Putative RNA polymerase subunit, Rpc34-like (NVIE_1757) in Nitrososphaera viennensis

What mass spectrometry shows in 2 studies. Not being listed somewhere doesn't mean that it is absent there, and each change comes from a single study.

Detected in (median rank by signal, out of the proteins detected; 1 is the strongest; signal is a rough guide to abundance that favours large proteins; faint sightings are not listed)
  cultured cells	#430 of 1100 (2 studies, 400 to 450)

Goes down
  0.1 mM vs 2 mM inorganic carbon, with catalase, in Nitrososphaera viennensis strain EN76 cultures: 1.5× (n=9)
  0 mM vs 0.25 mM inorganic carbon, with pyruvate, in Nitrososphaera viennensis strain EN76 cultures: 1.6× (n=5)